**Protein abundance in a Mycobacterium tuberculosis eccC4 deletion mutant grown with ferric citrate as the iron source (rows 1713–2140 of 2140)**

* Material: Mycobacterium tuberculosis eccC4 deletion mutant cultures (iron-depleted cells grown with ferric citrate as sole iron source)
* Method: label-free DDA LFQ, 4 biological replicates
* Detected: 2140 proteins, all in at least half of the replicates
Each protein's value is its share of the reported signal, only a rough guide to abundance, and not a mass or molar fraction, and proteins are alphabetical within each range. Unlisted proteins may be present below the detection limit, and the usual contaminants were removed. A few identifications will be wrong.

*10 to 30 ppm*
aac (Aminoglycoside 2'-N-acetyltransferase); accA2 (Probable acetyl-/propionyl-coenzyme A carboxylase alpha chain (Alpha subunit) AccA2: biotin carboxylase + biotin carboxyl carrier protein (BCCP)); accD2 (Probable biotin-dependent acyl-coenzyme A carboxylase beta2 subunit); adh (Probable alcohol dehydrogenase adh); adhD (Putative alcohol dehydrogenase D); adhE1 (Probable zinc-type alcohol dehydrogenase (E subunit) AdhE1); aglA (Probable alpha-glucosidase AglA (Maltase) (Glucoinvertase) (Glucosidosucrase) (Maltase-glucoamylase) (Lysosomal alpha-glucosidase) (Acid maltase)); amiB1 (Peptidase M20 domain-containing protein 2); aofH (Putative flavin-containing monoamine oxidase AofH).
atpB (ATP synthase subunit a); cei (Cell envelope integrity protein Cei); chsH1 (3-oxo-4,17-pregnadiene-20-carboxyl-CoA hydratase beta subunit); chsH3 (Enoyl-CoA hydratase ChsH3); cobG (Precorrin-3B synthase CobG); cobIJ (Cobalamin biosynthesis protein CobIJ); cobQ2 (Lipid II isoglutaminyl synthase (glutamine-hydrolyzing) subunit GatD); corA (Magnesium transport protein CorA); cpfC (Coproporphyrin III ferrochelatase).
ctpG (Probable cation-transporting ATPase G); cwlM (N-acetylmuramoyl-L-alanine amidase CwlM); cyp123 (Putative cytochrome P450 123); cyp137 (Putative cytochrome P450 137); cyp138 (Putative cytochrome P450 138); cyp141 (Putative cytochrome P450 141); cyp51 (Sterol 14alpha-demethylase); cysD (Sulfate adenylyltransferase subunit 2); darT (DNA ADP-ribosyl transferase).
deaD (ATP-dependent RNA helicase DeaD); der (GTPase Der); dosT (Oxygen sensor histidine kinase response regulator DosT); dus (Probable tRNA-dihydrouridine synthase); dxs (1-deoxy-D-xylulose-5-phosphate synthase); eccB2 (ESX-2 secretion system ATPase EccB2); eccD3 (ESX-3 secretion system protein EccD3); eccE1 (ESX-1 secretion system protein EccE1); eccE3 (ESX-3 secretion system protein EccE3).
echA12 (Probable enoyl-CoA hydratase EchA12); echA20 ((7aS)-7a-methyl-1,5-dioxo-2,3,5,6,7,7a-hexahydro-1H-indene-carboxyl-CoA hydrolase); echA7 (Probable enoyl-CoA hydratase EchA7 (Enoyl hydrase) (Unsaturated acyl-CoA hydratase) (Crotonase)); efpA (Uncharacterized MFS-type transporter EfpA); egtE (Probable hercynylcysteine sulfoxide lyase); embB (Probable arabinosyltransferase B); ephE (Possible epoxide hydrolase EphE (Epoxide hydratase) (Arene-oxide hydratase)); era (GTPase Era); ethR (HTH-type transcriptional regulator EthR).
fabG2 (Uncharacterized oxidoreductase Rv1350); fadD12 (Possible long-chain-fatty-acid--CoA ligase FadD12 (Fatty-acid-CoA synthetase) (Fatty-acid-CoA synthase)); fadD24 (Probable fatty-acid-AMP ligase FadD24 (Fatty-acid-AMP synthetase) (Fatty-acid-AMP synthase)); fadD3 (3-[(3aS,4S,7aS)-7a-methyl-1,5-dioxo-octahydro-1H-inden-4-yl]propanoyl:CoA ligase); fadE26 (Acyl-CoA dehydrogenase FadE26); fadE29 (Acyl-CoA dehydrogenase FadE29); fadE32 (Probable acyl-CoA dehydrogenase FadE32); fadE34 (Acyl-CoA dehydrogenase FadE34); fhaB (FHA domain-containing protein FhaB).
folP2 (Inactive dihydropteroate synthase 2); ftsX (Cell division protein FtsX); furA (Transcriptional regulator FurA); galE3 (Probable UDP-glucose 4-epimerase GalE3 (Galactowaldenase) (UDP-galactose 4-epimerase) (Uridine diphosphate galactose 4-epimerase) (Uridine diphospho-galactose 4-epimerase)); glfT1 (Galactofuranosyltransferase GlfT1); glpD1 (Glycerol-3-phosphate dehydrogenase 1); gnd1 (6-phosphogluconate dehydrogenase, decarboxylating); hemA (Glutamyl-tRNA reductase); hemE (Uroporphyrinogen decarboxylase).
hemW (Heme chaperone HemW); higA2 (Putative antitoxin HigA2); higB2 (Putative toxin HigB2); hisH (Imidazole glycerol phosphate synthase subunit HisH); hspR (Probable heat shock protein transcriptional repressor HspR (MerR family)); ipdA (Cholesterol ring-cleaving hydrolase IpdA subunit); ipdB (Cholesterol ring-cleaving hydrolase IpdB subunit); ipdE1 (Acyl-CoA dehydrogenase IpdE1); iscS (IscS-like cysteine desulfurase).
iunH (Probable nucleoside hydrolase IunH (Purine nucleosidase)); kdpE (Transcriptional regulatory protein KdpE); kstR2 (HTH-type transcriptional repressor KstR2); lat (L-lysine-epsilon aminotransferase); lhr (Probable ATP-dependent helicase Lhr (Large helicase-related protein)); lipG (Probable lipase/esterase LipG); lipT (Carboxylic ester hydrolase); lppH (Possible conserved lipoprotein LppH); lppV (Probable conserved lipoprotein LppV).
lpqA (Probable lipoprotein LpqA); lpqJ (Probable lipoprotein LpqJ); lpqK (Possible conserved lipoprotein LpqK); lprN (Lipoprotein LprN); lysX (Lysylphosphatidylglycerol biosynthesis bifunctional protein LysX); malQ (4-alpha-glucanotransferase); mbtI (Salicylate synthase); mbtM (Medium/long-chain-fatty-acid--[acyl-carrier-protein] ligase MbtM); mce4A (Mce-family protein Mce4A).
mce4C (Mce-family protein Mce4C); mce4D (Mce-family protein Mce4D); mce4F (Mce-family protein Mce4F); mddA (Methanethiol S-methyltransferase); menC (o-succinylbenzoate synthase); menE (Probable 2-succinylbenzoate--CoA ligase); menJ (Menaquinone reductase); metXA (Homoserine O-acetyltransferase); miaB (tRNA-2-methylthio-N(6)-dimethylallyladenosine synthase).
mltG (Endolytic murein transglycosylase); mmpL4 (Siderophore exporter MmpL4); mmuM (Probable homocysteine S-methyltransferase MmuM (S-methylmethionine:homocysteine methyltransferase) (Cysteine methyltransferase)); mnmA (tRNA-specific 2-thiouridylase MnmA); moxR3 (Probable methanol dehydrogenase transcriptional regulatory protein MoxR3); mscL (Large-conductance mechanosensitive channel); mshA (D-inositol 3-phosphate glycosyltransferase); mtnN (5'-methylthioadenosine/S-adenosylhomocysteine nucleosidase); murB (UDP-N-acetylenolpyruvoylglucosamine reductase).
mutT4 (Putative mutator protein MutT4); mutY (Adenine DNA glycosylase); nadD (Probable nicotinate-nucleotide adenylyltransferase); nagA (Probable N-acetylglucosamine-6-phosphate deacetylase NagA (GlcNAc 6-P deacetylase)); narI (Probable respiratory nitrate reductase (Gamma chain) NarI); nrdI (Protein NrdI); nudC (NAD-capped RNA hydrolase NudC); nuoL (NADH-quinone oxidoreductase subunit L); nuoN (NADH-quinone oxidoreductase subunit N).
ogt (Methylated-DNA--protein-cysteine methyltransferase); oppD (Oligopeptide transport ATP-binding protein OppD); oxyS (Oxidative stress response regulatory protein OxyS); pabB (Probable para-aminobenzoate synthase component I PABD); parE2 (Toxin ParE2); patA (Phosphatidylinositol mannoside acyltransferase); pcp (Pyrrolidone-carboxylate peptidase); pdxT (Pyridoxal 5'-phosphate synthase subunit PdxT); pimB (GDP-mannose-dependent alpha-(1-6)-phosphatidylinositol monomannoside mannosyltransferase).
pip (Probable proline iminopeptidase Pip (Prolyl aminopeptidase) (Pap)); pknL (Serine/threonine-protein kinase PknL); pks10 (Polyketide synthase-like Pks10); pks5 (Mycocerosic acid synthase-like polyketide synthase); pks7 (Probable polyketide synthase Pks7); pncB1 (Nicotinate phosphoribosyltransferase pncB1); pncB2 (Nicotinate phosphoribosyltransferase pncB2); PPE2 (PPE family protein PPE2); PPE26 (PPE family protein PPE26).
PPE33 (Uncharacterized PPE family protein PPE33); PPE41 (PPE family protein PPE41); pptT (4'-phosphopantetheinyl transferase PptT); proV (Possible osmoprotectant (Glycine betaine/carnitine/choline/L-proline) transport ATP-binding protein ABC transporter ProV); prrB (Sensor-type histidine kinase PrrB); pth (Peptidyl-tRNA hydrolase); purF (Amidophosphoribosyltransferase); pyrD (Dihydroorotate dehydrogenase (quinone)); raaS (HTH-type transcriptional regulatory protein RaaS).
recD (RecBCD enzyme subunit RecD); rimM (Ribosome maturation factor RimM); rpfC (Resuscitation-promoting factor RpfC); rpmC (Large ribosomal subunit protein uL29); rsfS (Ribosomal silencing factor RsfS); rsmI (Ribosomal RNA small subunit methyltransferase I); Rv0007 (Uncharacterized protein Rv0007); Rv0034 (Uncharacterized protein Rv0034); Rv0047c (Conserved protein).
Rv0072 (Uncharacterized ABC transporter permease Rv0072); Rv0078 (Probable transcriptional regulatory protein); Rv0121c (Conserved protein); Rv0122 (Uncharacterized protein); Rv0133 (GCN5-related N-acetyltransferase); Rv0135c (Possible transcriptional regulatory protein); Rv0139 (Possible oxidoreductase); Rv0177 (Probable conserved Mce associated protein); Rv0184 (DUF2786 domain-containing protein).
Rv0200 (Possible conserved transmembrane protein); Rv0207c (NYN domain-containing protein); Rv0238 (Possible transcriptional regulatory protein (Probably TetR-family)); Rv0263c (AHS2 domain-containing protein); Rv0275c (Possible transcriptional regulatory protein (Possibly TetR-family)); Rv0276 (DUF2236 domain-containing protein); Rv0303 (Probable dehydrogenase/reductase); Rv0313 (Uncharacterized protein Rv0313); Rv0324 (HTH-type transcriptional regulator Rv0324).
Rv0365c (Conserved protein); Rv0376c (XshC-Cox1 family protein); Rv0412c (Possible conserved membrane protein); Rv0421c (KANL3/Tex30 alpha/beta hydrolase-like domain-containing protein); Rv0430 (DUF3263 domain-containing protein); Rv0452 (Possible transcriptional regulatory protein); Rv0481c (Uncharacterized protein Rv0481c); Rv0492c (Uncharacterized GMC-type oxidoreductase Rv0492c); Rv0493c (Uncharacterized protein Rv0493c).
Rv0497 (Uncharacterized protein Rv0497); Rv0502 (Uncharacterized protein Rv0502); Rv0523c (Conserved protein); Rv0525 (Uncharacterized protein Rv0525); Rv0537c (Probable integral membrane protein); Rv0539 (Uncharacterized glycosyltransferase Rv0539); Rv0571c (Putative phosphoribosyl transferase Rv0571c); Rv0572c (Uncharacterized protein Rv0572c); Rv0690c (DUF2332 domain-containing protein).
Rv0726c (Putative S-adenosyl-L-methionine-dependent methyltransferase Rv0726c); Rv0740 (Protein Rv0740); Rv0743c (DUF6036 domain-containing protein); Rv0765c (Probable oxidoreductase); Rv0771 (Possible 4-carboxymuconolactone decarboxylase (CMD)); Rv0792c (HTH-type transcriptional regulator Rv0792c); Rv0807 (SCP_3 domain-containing protein); Rv0893c (Putative S-adenosyl-L-methionine-dependent methyltransferase Rv0893c); Rv0923c (Phage-related replication protein).
Rv0953c (Uncharacterized protein Rv0953c); Rv0998 (Acetyltransferase Pat); Rv1062 (PNPLA domain-containing protein); Rv1148c/Rv1945 (Uncharacterized protein Rv1148c); Rv1154c (DUF1697 domain-containing protein); Rv1204c (AAA domain-containing protein); Rv1217c (Multidrug efflux system permease protein Rv1217c); Rv1234 (Probable transmembrane protein); Rv1251c (Uncharacterized protein).
Rv1287 (Putative HTH-type transcriptional regulator Rv1287); Rv1322A (Conserved protein); Rv1393c (Probable monoxygenase); Rv1407 (Putative methyltransferase Rv1407); Rv1424c (Uncharacterized protein Rv1424c); Rv1428c (PlsC domain-containing protein); Rv1439c (SnoaL-like domain-containing protein); Rv1465 (Possible nitrogen fixation related protein); Rv1466 (Conserved protein).
Rv1474c (HTH-type transcriptional repressor Rv1474c); Rv1481 (UPF0353 protein Rv1481); Rv1486c (Uncharacterized protein Rv1486c); Rv1502 (Uncharacterized protein Rv1502); Rv1508c (Probable membrane protein); Rv1531 (Conserved protein); Rv1534 (Probable transcriptional regulator); Rv1540 (Uncharacterized RNA pseudouridine synthase Rv1540); Rv1628c (Conserved protein).
Rv1685c (HTH tetR-type domain-containing protein); Rv1688 (Putative 3-methyladenine DNA glycosylase); Rv1697 (TPPK_C domain-containing protein); Rv1729c (Putative S-adenosyl-L-methionine-dependent methyltransferase Rv1729c); Rv1730c (Possible penicillin-binding protein); Rv1754c (Conserved protein); Rv1825 (UPF0749 protein Rv1825); Rv1842c (UPF0053 protein Rv1842c); Rv1879 (Amidohydro-rel domain-containing protein).
Rv1893 (Uncharacterized protein); Rv1936 (Possible monooxygenase); Rv2008c (Uncharacterized protein Rv2008c); Rv2016 (Uncharacterized protein); Rv2017 (Transcriptional regulatory protein); Rv2041c (Probable sugar-binding lipoprotein); Rv2042c (Conserved protein); Rv2073c (Uncharacterized oxidoreductase Rv2073c); Rv2082 (Uncharacterized protein Rv2082).
Rv2113 (Probable integral membrane protein); Rv2125 (PAC2 family protein); Rv2286c (Uncharacterized protein Rv2286c); Rv2297 (Uncharacterized protein Rv2297); Rv2307c (Uncharacterized protein Rv2307c); Rv2366c (UPF0053 protein Rv2366c); Rv2375 (Type II toxin-antitoxin system VapB family antitoxin); Rv2522c (M20_dimer domain-containing protein); Rv2559c (Uncharacterized AAA domain-containing protein Rv2559c).
Rv2563 (Uncharacterized ABC transporter permease Rv2563); Rv2688c (Fluoroquinolones export ATP-binding protein Rv2688c); Rv2690c (Probable conserved integral membrane alanine and valine and leucine rich protein); Rv2717c (Peroxynitrite isomerase 1); Rv2732c (Probable conserved transmembrane protein); Rv2734 (Phage Gp37Gp68 family protein); Rv2777c (Metal-dependent hydrolase); Rv2778c (Conserved protein); Rv2781c (Possible alanine rich oxidoreductase).
Rv2826c (Nucleotidyl transferase AbiEii/AbiGii toxin family protein); Rv2827c (AbiEi_1 domain-containing protein); Rv2913c (Uncharacterized protein Rv2913c); Rv3013 (Conserved protein); Rv3031 (Probable 1,4-alpha-glucan branching enzyme Rv3031); Rv3034c (Probable acetyltransferase Rv3034c); Rv3057c (Probable short chain alcohol dehydrogenase/reductase); Rv3060c (Probable transcriptional regulatory protein (Probably GntR-family)); Rv3160c (Possible transcriptional regulatory protein (Probably TetR-family)).
Rv3226c (Abasic site processing protein); Rv3278c (Probable conserved transmembrane protein); Rv3282 (Nucleoside triphosphate pyrophosphatase); Rv3362c (Probable ATP/GTP-binding protein); Rv3378c (Tuberculosinyl adenosine transferase); Rv3437 (Possible conserved transmembrane protein); Rv3472 (Conserved protein); Rv3479 (Uncharacterized membrane protein Rv3479); Rv3482c (Probable conserved membrane protein).
Rv3493c (Conserved hypothetical Mce associated alanine and valine rich protein); Rv3525c (Possible siderophore-binding protein); Rv3579c (Uncharacterized tRNA/rRNA methyltransferase Rv3579c); Rv3627c (Carboxypeptidase Rv3627c); Rv3691 (Uncharacterized membrane protein Rv3691); Rv3766 (Uncharacterized protein Rv3766); Rv3806c (Decaprenyl-phosphate phosphoribosyltransferase); Rv3815c (Possible acyltransferase); Rv3819 (Uncharacterized protein).
Rv3909 (Conserved protein); sdaA (L-serine dehydratase); secBL (SecB-like chaperone Rv1957); serB1 (Phosphoserine phosphatase SerB1); sigB (RNA polymerase sigma factor SigB); sigG (ECF RNA polymerase sigma factor SigG); smpB (SsrA-binding protein); spmT (Sphingomyelinase); spoU (Putative tRNA (cytidine(34)-2-O)-methyltransferase).
tcrX (Probable transcriptional regulatory protein TcrX); tesB1 (Probable acyl-CoA thioesterase II TesB1); tgs4 (Probable diacyglycerol O-acyltransferase Tgs4); thiE (Thiamine-phosphate synthase); thiG (Thiazole synthase); thiO (Possible thiamine biosynthesis oxidoreductase ThiO); tmk (Thymidylate kinase); trcR (Transcriptional regulatory protein TrcR); treY (Putative maltooligosyl trehalose synthase).
upp (Uracil phosphoribosyltransferase); ureA (Urease subunit gamma); uvrB (UvrABC system protein B); uvrD2 (ATP-dependent DNA helicase UvrD2); vapB35 (Antitoxin VapB35); vapB45 (Putative antitoxin VapB45); vapB49 (Putative antitoxin VapB49); vapC22 (Ribonuclease VapC22); vapC26 (Ribonuclease VapC26).
vapC29 (Ribonuclease VapC29); vapC3 (Ribonuclease VapC3); vapC32 (Ribonuclease VapC32); vapC35 (Ribonuclease VapC35); vapC38 (Ribonuclease VapC38); vapC41 (Ribonuclease VapC41); vapC44 (Ribonuclease VapC44); vapC45 (Putative ribonuclease VapC45); vapC46 (Ribonuclease VapC46).
vapC47 (Ribonuclease VapC47); xerC (Tyrosine recombinase XerC); xerD (Tyrosine recombinase XerD); xseA (Exodeoxyribonuclease 7 large subunit); xylB (Possible D-xylulose kinase XylB (Xylulokinase) (Xylulose kinase)); yrbE1A (Conserved integral membrane protein YrbE1A).

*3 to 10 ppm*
aftC (Alpha-(1->3)-arabinofuranosyltransferase); argR (Arginine repressor); blaI (Transcriptional regulator BlaI); cobL (Precorrin-6Y C(5,15)-methyltransferase [decarboxylating]); cpsY (Exopolysaccharide phosphotransferase CpsY); csm3 (CRISPR system Cms endoribonuclease Csm3); cyp139 (Putative cytochrome P450 139); desA3 (NADPH-dependent stearoyl-CoA 9-desaturase); egtB (Hercynine oxygenase); embC (Probable arabinosyltransferase C); ephH (Epoxide hydrolase EphH); fadD4 (Probable fatty-acid-CoA ligase FadD4 (Fatty-acid-CoA synthetase) (Fatty-acid-CoA synthase)); hddA (D-glycero-alpha-D-manno-heptose 7-phosphate kinase); ligB (DNA ligase B); lppP (Putative lipoprotein LppP); lppW (Putative lipoprotein LppW); lpqQ (Possible lipoprotein LpqQ); ltp2 (17-hydroxy-3-oxo-4-pregnene-20-carboxyl-CoA lyase); ltp4 (Possible lipid transfer protein or keto acyl-CoA thiolase Ltp4); mftE (Mycofactocin precursor peptide peptidase).
mutT2 (Putative 8-oxo-dGTP diphosphatase 2); narK2 (Probable nitrate/nitrite transporter NarK2); obg (GTPase Obg); pgsA2 (Putative cardiolipin synthase); phoR (Histidine kinase); PPE20 (Uncharacterized PPE family protein PPE20); PPE52 (PPE family protein PPE52); ptrBa (Probable protease II PtrBa [first part] (Oligopeptidase B)); rip1 (Zinc metalloprotease Rip1); rip3 (Putative zinc metalloprotease Rip3); Rv0021c (Nitronate monooxygenase); Rv0043c (Uncharacterized HTH-type transcriptional regulator Rv0043c); Rv0073 (Uncharacterized ABC transporter ATP-binding protein Rv0073); Rv0232 (Probable transcriptional regulatory protein (Probably TetR/AcrR-family)); Rv0364 (Uncharacterized membrane protein Rv0364); Rv0441c (Uncharacterized protein Rv0441c); Rv0485 (Transcriptional regulator Rv0485); Rv0494 (Uncharacterized HTH-type transcriptional regulator Rv0494); Rv0499 (Uncharacterized protein Rv0499); Rv0565c (Probable monooxygenase).
Rv0988 (Possible conserved exported protein); Rv1025 (Conserved protein); Rv1045 (Nucleotidyl transferase AbiEii/AbiGii toxin family protein); Rv1101c (Putative transport protein Rv1101c); Rv1111c (DUF6542 domain-containing protein); Rv1157c (Conserved ala-, pro-rich protein); Rv1186c (Conserved protein); Rv1277 (Metallophos domain-containing protein); Rv1278 (Uncharacterized protein Rv1278); Rv1366A (Conserved protein); Rv1514c (Uncharacterized glycosyltransferase Rv1514c); Rv1515c (Methyltranfer_dom domain-containing protein); Rv1591 (Uncharacterized protein Rv1591); Rv1725c (HTH hxlR-type domain-containing protein); Rv1742 (Uncharacterized protein); Rv1816 (HTH-type transcriptional regulator Rv1816); Rv1895 (Probable zinc-binding alcohol dehydrogenase Rv1895); Rv1995 (Uncharacterized protein Rv1995); Rv2102 (Uncharacterized protein Rv2102); Rv2205c (Uncharacterized protein Rv2205c).
Rv2237 (Uncharacterized protein Rv2237); Rv2295 (UPF0167 protein Rv2295); Rv2337c (Nitroreductase domain-containing protein); Rv2425c (VWA domain-containing protein); Rv2566 (Long conserved protein); Rv2609c (Probable conserved membrane protein); Rv2698 (Probable conserved alanine rich transmembrane protein); Rv2743c (Putative envelope-preserving system protein Rv2743c); Rv2775 (Probable N-acetyltransferase Rv2775); Rv2854 (Hydrolase_4 domain-containing protein); Rv2956 (Conserved protein); Rv3071 (DUF190 domain-containing protein); Rv3096 (1,4-beta-xylanase); Rv3189 (Probable NAD(+) phosphorylase Rv3189); Rv3196A (Uncharacterized protein); Rv3618 (Possible monooxygenase); Rv3695 (Possible conserved membrane protein); Rv3707c (DUF4185 domain-containing protein); tilS (tRNA(Ile)-lysidine synthase); ugpB (Probable Sn-glycerol-3-phosphate-binding lipoprotein UgpB).
uvrC (UvrABC system protein C); vapB13 (Putative antitoxin VapB13); vapC20 (23S rRNA-specific endonuclease VapC20); vapC24 (Ribonuclease VapC24); vapC5 (Ribonuclease VapC5); whiB1 (Transcriptional regulator WhiB1).

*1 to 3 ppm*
eccD1 (ESX-1 secretion system protein EccD1); mbtF (Mycobactin synthetase protein B); mce3R (Transcriptional repressor Mce3R); mycP4 (Mycosin-4); rseA (Anti-sigma-E factor RseA); Rv0080 (Uncharacterized protein Rv0080); Rv0597c (ATP-binding protein); Rv1225c (Haloacid dehalogenase-like hydrolase domain-containing protein 2); Rv1975 (SCP domain-containing protein); Rv2739c (Possible alanine rich transferase); Rv2954c (Methyltransf_25 domain-containing protein); tsnR (Possible 23S rRNA methyltransferase TsnR).